Equus caballus LMAN2L lectin, mannose-binding 2-like

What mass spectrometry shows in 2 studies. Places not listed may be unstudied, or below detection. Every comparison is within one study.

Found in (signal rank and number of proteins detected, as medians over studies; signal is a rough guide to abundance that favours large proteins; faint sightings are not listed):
  left ventricle: no. 2600 of 4500 (1 study)
  superficial digital flexor tendon: no. 2900 of 4600 (1 study)
  right ventricle: no. 3000 of 4600 (1 study)
  right atrium: no. 3200 of 4800 (1 study)